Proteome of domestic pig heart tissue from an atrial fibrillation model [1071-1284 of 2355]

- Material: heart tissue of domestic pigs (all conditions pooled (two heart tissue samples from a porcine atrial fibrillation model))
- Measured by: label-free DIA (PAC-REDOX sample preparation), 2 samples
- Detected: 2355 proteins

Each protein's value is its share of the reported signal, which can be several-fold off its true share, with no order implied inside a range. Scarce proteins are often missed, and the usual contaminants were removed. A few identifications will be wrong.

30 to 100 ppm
A0A287AG39 (Small nuclear ribonucleoprotein-associated protein); A0A287BA90; A0A8W4FHP1 (CD99 antigen); AAK1 (AP2-associated protein kinase 1) [A0A5G2QJD9]; ABCF1 (ATP-binding cassette sub-family F member 1) [Q767L0]; ACLY (ATP-citrate synthase) [A0A8D0NPF0]; ACTR2 (Actin-related protein 2) [A0A5G2RE71]; AGRN (Agrin) [A0A286ZS39].
AHSA1 (Activator of 90 kDa heat shock protein ATPase homolog 1) [A0A4X1T4G7]; AKAP12 (A-kinase anchoring protein 12) [A0A287A3A3]; AKR1C8 (Aldo-keto reductase family 1 member A1) [A0A8W4FBI8]; AKR7A2 (Aldo-keto reductase family 7 member A2) [A0A5G2R0M9]; ANK2 (Ankyrin 2) [A0A287AUI5]; AP1B1 (AP complex subunit beta) [A0A287B5G9]; AP2B1 (AP complex subunit beta) [A0A480V5W1]; AP2M1 (AP-2 complex subunit mu) [A0A286ZPR1].
APEH (Acylamino-acid-releasing enzyme) [P19205]; ApoN (Apolipoprotein F) [Q68RU1]; ARL8A (ADP ribosylation factor like GTPase 8A) [A0A287A2L0]; ARPC3 (Actin-related protein 2/3 complex subunit 3) [A0A4X1U4L2]; ARSA (Arylsulfatase A) [A0A286ZTA6]; ASL (Argininosuccinate lyase) [A0A287AEG5]; ATAD1 (Outer mitochondrial transmembrane helix translocase) [A0A4X1V6Z6]; ATG3 (Ubiquitin-like-conjugating enzyme ATG3) [F1SLS7].
ATP2B4 (Calcium-transporting ATPase) [A0A287AKM2]; BAG6 (Large proline-rich protein BAG6) [A5D9M6]; BCAP31 (B-cell receptor-associated protein) [F1S2A8]; BCS1L (Mitochondrial chaperone BCS1) [A0A287AKM3]; BDH2 (Dehydrogenase/reductase SDR family member 6) [A0A286ZSA7]; C4A (Complement C4A (Rodgers blood group)) [A0A5G2QCL1]; CA1 (Carbonic anhydrase) [A0A287AI92]; CAND2 (Cullin associated and neddylation dissociated 2 (putative)) [F1SQ89].
CAP1 (Adenylyl cyclase-associated protein) [F1SMC0]; CAPZA1 (F-actin-capping protein subunit alpha-1) [A0PFK5]; CAVIN3 (Caveolae associated protein 3) [F1RMM0]; CBR4 (3-oxoacyl-[acyl-carrier-protein] reductase) [F1RIX8]; CFH (Complement factor H) [A0A287A049]; CFL1 (Cofilin-1) [P10668]; CKAP4 (Cytoskeleton associated protein 4) [F1SPP8]; CLEC3B (C-type lectin domain family 3 member B) [F1SRC8].
CLIC4 (Chloride intracellular channel protein) [A0A287ADH9]; CLIC5 (Chloride intracellular channel protein) [A0A286ZIU2]; CLYBL (Citramalyl-CoA lyase, mitochondrial) [A0A287ABH0]; COL4A2 (Collagen type IV alpha 2 chain) [A0A5G2REY7]; COPA (Coatomer subunit alpha) [A0A5G2QHU0]; COQ10A (Coenzyme Q10A) [F1SLZ5]; CORO1B (Coronin) [F1RUX1]; CORO6 (Coronin) [A0A5G2QHR4].
CRYZ (Quinone oxidoreductase) [Q0MVN8]; CSE1L (Exportin-2) [I3LPP4]; CSNK2A1 (Casein kinase II subunit alpha) [A0A4X1SPI6]; CYP2B6B (Cytochrome P450 family 2 subfamily B member 6A) [A0A287AT24]; DCTN2 (Dynactin subunit 2) [A0A5G2QD80]; DCXR (L-xylulose reductase) [A0A286ZQ44]; DDB1 (DNA damage-binding protein 1) [F1RIE2]; DDO (D-aspartate oxidase) [A3KCL7].
DDX1 (ATP-dependent RNA helicase) [A0A8W4FDP4]; DDX6 (Probable ATP-dependent RNA helicase DDX6) [F1SAJ5]; DHX9 (ATP-dependent RNA helicase A) [K7GND3]; DNAJC11 (DnaJ homolog subfamily C member 11) [A0A5G2QN68]; DNM2 (Dynamin-2) [A0A287A7R6]; DNPEP (Aspartyl aminopeptidase) [A0A287A7C2]; DPP3 (Dipeptidyl peptidase 3) [A0A5G2RH47]; DPYSL3 (Dihydropyrimidinase like 3) [F1RLZ7].
EHD1 (EH domain-containing protein 1) [A0A5G2QIL8]; EIF3G (Eukaryotic translation initiation factor 3 subunit G) [F1S3I3]; EIF4A1 (RNA helicase) [A0A287A8V1]; ELANE (Elastase, neutrophil expressed) [A0A286ZN14]; ELAVL1 (ELAV-like protein) [D3K5N7]; ERLIN2 (Erlin) [A0A287BRP6]; ERP29 (Endoplasmic reticulum resident protein 29) [F1RJM2]; ESYT2 (Extended synaptotagmin-2) [A0A287BCJ5].
EXOG (Nuclease EXOG, mitochondrial) [F1SJT1]; F12 (Coagulation factor XII) [O97507]; F2 (Prothrombin) [Q19AZ8]; FILIP1 (Filamin A interacting protein 1) [A0A287A8F1]; FMNL1 (Formin like 1) [A0A480LCB3]; FNDC3A (Fibronectin type-III domain-containing protein 3A) [A0A4X1SJP0]; FXR1 (FMR1 autosomal homolog 1) [A0A8D1LU88]; GAA (Lysosomal alpha-glucosidase) [F1RZ82].
GALM (Galactose mutarotase) [Q9GKX6]; GLB1 (Beta-galactosidase) [I3LGI9]; GPD1 (Glycerol-3-phosphate dehydrogenase [NAD(+)]) [A0A4X1WCQ0]; GPD2 (Glycerol-3-phosphate dehydrogenase) [A0A286ZKW5]; HNRNPF (Heterogeneous nuclear ribonucleoprotein F) [F1RG16]; HNRNPH1 (Heteroous nuclear ribonucleoprotein H1) [I3L816]; HNRNPUL1 (Heteroous nuclear ribonucleoprotein U like 1) [A0A5G2QT53]; HNRNPUL2 (Heterogeneous nuclear ribonucleoprotein U-like protein 2) [A0A287APR9].
HRC (Histidine rich calcium binding protein) [A0A5G2QRX8]; HSD17B4 (Peroxisomal multifunctional enzyme type 2) [I3LEF8]; HSPB3 (Heat shock protein beta-3) [A0A4X1SMX6]; HTRA2 (Serine protease HTRA2, mitochondrial) [A0A287A6X5]; IDE (Insulin-degrading enzyme) [A0A287BBS8]; ILF2 (Interleukin enhancer-binding factor 2) [K7GS49]; INHCA (Inhibitor of carbonic anhydrase) [Q29545]; INPPL1 (Phosphatidylinositol 3,4,5-trisphosphate 5-phosphatase 2) [D7PF45].
ITIH1 (Inter-alpha-trypsin inhibitor heavy chain H1) [A0A287B3S3]; KPNA6 (Importin subunit alpha) [A0A287AEI6]; KRT19 (Keratin, type I cytoskeletal 19) [A0A480J3V8]; LASP1 (LIM and SH3 domain protein 1) [M3VJZ7]; LMOD2 (Leiomodin-2) [F1SLY4]; LNPK (Endoplasmic reticulum junction formation protein lunapark) [F1RZH8]; LOC100622780 (Thymopoietin) [A0A286ZRK0]; LOC100738684 (Malignant T-cell-amplified sequence) [A0A286ZJU5].
LOC106504547 (Serpin domain-containing protein) [A0A286ZM84]; LPCAT3 (Lysophospholipid acyltransferase 5) [A0A8D1QUV1]; MACROD1 (Mono-ADP ribosylhydrolase 1) [A0A480XNH5]; MAP3K20 (Mitogen-activated protein kinase kinase kinase 20) [A0A4X1UTR6]; MAPK3 (Mitogen-activated protein kinase) [A0A480NH74]; MAPRE1 (Microtubule-associated protein RP/EB family member 1) [A0A8W4FP63]; MAPRE2 (Microtubule-associated protein RP/EB family member 2) [F1SAJ9]; MATN2 (Matrilin-2) [A0A287AXD3].
MATR3 (Matrin-3) [A0A286ZWJ3]; MESD (LRP chaperone MESD) [F1RIE0]; MGLL (Monoglyceride lipase) [A0A286ZUB0]; MRPL15 (Large ribosomal subunit protein uL15m) [A0A8D0HMG9]; MRPS7 (Small ribosomal subunit protein uS7m) [A0A286ZJ25]; MT-ND4 (NADH-ubiquinone oxidoreductase chain 4) [O79881]; MYH7B (Myosin-7B) [A0A287B9S1]; NADK2 (NAD kinase 2, mitochondrial) [F1SNB7].
NBEA (Neurobeachin) [A0A287BJF5]; NCL (Nucleolin) [A0A5G2QXD8]; NFU1 (NFU1 iron-sulfur cluster scaffold homolog, mitochondrial) [A0A4X1WB62]; NIBAN1 (Niban apoptosis regulator 1) [K7GRN9]; NLRX1 (NLR family member X1) [A0A287BQG4]; NPG1 (Protegrin 1) [A0A5G2QNY2]; NRAS (GTPase NRas) [Q2MJK3]; NSF (Vesicle-fusing ATPase) [A0A5G2R0I8].
NT5C1A (5'-nucleotidase, cytosolic IA) [A0A5G2R6Y4]; NUDT3 (diphosphoinositol-polyphosphate diphosphatase) [A0A0E3KLW5]; NUTF2 (Nuclear transport factor 2) [A0A4X1UDL5]; PA2G4 (Proliferation-associated protein 2G4) [A0A8D0X235]; PADI2 (Protein-arginine deiminase) [A0A5K1VJD9]; PAFAH1B2 (Platelet-activating factor acetylhydrolase IB subunit alpha2) [A0A4X1SWN4]; PALLD (Palladin) [A0A287BPI5]; PCBD1 (Pterin-4-alpha-carbinolamine dehydratase) [F1SUB1].
PDK2 (Protein-serine/threonine kinase) [A0A480PWI6]; PFKL (ATP-dependent 6-phosphofructokinase) [A0A480K104]; PGD (6-phosphogluconate dehydrogenase, decarboxylating) [A0A5G2QR34]; PLBD2 (Phospholipase B-like) [A0A5G2R862]; PLS3 (Plastin-3) [A0A5K1TXL1]; PNPT1 (Polyribonucleotide nucleotidyltransferase 1, mitochondrial) [A0A287AMV5]; POPDC2 (Popeye domain containing 2) [F1SPB4]; PPP1R12B (Protein phosphatase 1 regulatory subunit) [A0A287B8U9].
PPP2R2A (Serine/threonine-protein phosphatase 2A 55 kDa regulatory subunit B alpha isoform) [Q29090]; PRDX4 (thioredoxin-dependent peroxiredoxin) [F1SQ01]; PRMT1 (type I protein arginine methyltransferase) [A0A286ZN59]; PRMT5 (Protein arginine N-methyltransferase 5) [A0A287A456]; PROC (Vitamin K-dependent protein C) [Q9GLP2]; PRPH (Peripherin) [F1SHC0]; PRTN3 (Proteinase 3) [A0A8D0VTQ5]; PSMB2 (Proteasome subunit beta) [A0A4X1VZE2].
PSMB4 (Proteasome subunit beta) [A0A287B088]; PSMC5 (26S proteasome regulatory subunit 8) [P62197]; PSMD11 (26S proteasome non-ATPase regulatory subunit 11) [F1RKW8]; PSMD13 (26S proteasome non-ATPase regulatory subunit 13) [A0A4X1VZI2]; PSMD14 (26S proteasome non-ATPase regulatory subunit 14) [F1RPQ3]; PSMD2 (26S proteasome non-ATPase regulatory subunit 2) [A0A480JRT9]; PSMD3 (26S proteasome non-ATPase regulatory subunit 3) [F1RXA7]; PSMD5 (26S proteasome non-ATPase regulatory subunit 5) [A0A4X1USX1].
PSMD6 (26S proteasome non-ATPase regulatory subunit 6) [F1SGF1]; PTGIS (Prostacyclin synthase) [A0A5G2QT35]; PUS1 (Pseudouridylate synthase 1 homolog) [A0A8D0NHD1]; PYGL (Alpha-1,4 glucan phosphorylase) [A0A287AL94]; RAB5C (small monomeric GTPase) [A0A4X1U6G7]; RAB6A (RAB6A, member RAS onco family) [A0A5G2QXM7]; RABGAP1L (Rab GTPase-activating protein 1-like) [A0A287AJY3]; RAD23B (UV excision repair protein RAD23) [A0A8W4FJS5].
RALB (small monomeric GTPase) [I3LV17]; RBMX (RNA binding motif protein X-linked) [A0A4X1SHJ2]; RDH13 (NADP-retinol dehydrogenase) [A0A286ZWN9]; RPL10A (Ribosomal protein) [A0A4X1T0H0]; RPL15 (Ribosomal protein L15) [A0A286ZL65]; RPL9 (Large ribosomal subunit protein uL6) [I3LP78]; RPS17 (Small ribosomal subunit protein eS17) [Q6QAP7]; RPS27L (40S ribosomal protein S27) [A0A4X1TYR3].
RPS6KA3 (non-specific serine/threonine protein kinase) [A0A8D1KR13]; RRAD (GTP-binding protein) [A0A286ZSB2]; S100A12 (Protein S100-A12) [P80310]; SARS1 (Serine--tRNA ligase, cytoplasmic) [A0A287BJI6]; SBK2 (Serine/threonine-protein kinase SBK2) [A0A287BAN1]; SEC22B (Vesicle-trafficking protein SEC22b) [A0A287A4A5]; SERHL2 (Serine hydrolase like 2) [A0A287AJ52]; SERPINB6 (Serpin B6) [A0A286ZRF3].
SFPQ (Splicing factor proline and glutamine rich) [A0A287A4F2]; SH3BGRL (SH3 domain-binding glutamic acid-rich-like protein) [F1S1R4]; SH3BGRL3 (SH3 domain-binding glutamic acid-rich-like protein) [A0A286ZWS0]; SIRT3 (Sirtuin 3) [A0A5G2R1I1]; SIRT5 (NAD-dependent protein deacylase sirtuin-5, mitochondrial) [A0A287AF07]; SLIRP (SRA stem-loop-interacting RNA-binding protein, mitochondrial) [A0A4X1T454]; SNRPD3 (Small nuclear ribonucleoprotein Sm D3) [A0A5G2QV25]; SPG7 (Mitochondrial inner membrane m-AAA protease component paraplegin) [A0A286ZIW3].
SPON1 (Spondin-1) [A0A4X1TLB3]; SPTB (Spectrin beta chain) [A0A4X1UE92]; SRPRB (Signal recognition particle receptor subunit beta) [A0A5G2QD86]; SRSF1 (Serine/arginine-rich splicing factor 1) [Q3YLA6]; SRSF7 (Serine/arginine-rich splicing factor 7) [A0A287ASZ5]; STBD1 (Starch-binding domain-containing protein 1) [A0A5G2R9Y3]; SUOX (Sulfite oxidase, mitochondrial) [F1SPH2]; SURF1 (SURF1-like protein) [A0A287B4H7].
SVIL (Supervillin) [A0A287A071]; TAMM41 (Phosphatidate cytidylyltransferase, mitochondrial) [A0A4X1UJI1]; THBS1 (Thrombospondin-1) [F1SS26]; THNSL1 (Threonine synthase-like 1) [A0A287A821]; TMEM177 (Transmembrane protein 177) [F1RXW5]; TMX2 (Thioredoxin-related transmembrane protein 2) [A0A5G2QEH9]; TMX4 (Thioredoxin related transmembrane protein 4) [A0A286ZIT3]; TPP2 (Tripeptidyl-peptidase 2) [A0A287AL38].
TPR (Nucleoprotein TPR) [A0A286ZJ74]; TXNL1 (Thioredoxin like 1) [A0A4X1U7H8]; UFD1 (Ubiquitin recognition factor in ER-associated degradation protein 1) [A0A5G2RB53]; USP14 (Ubiquitin carboxyl-terminal hydrolase) [A0A4X1VNJ8]; VCAN (Versican core protein) [A0A8W4FDP7]; VPS35 (Vacuolar protein sorting-associated protein 35) [A0A5G2QTZ1].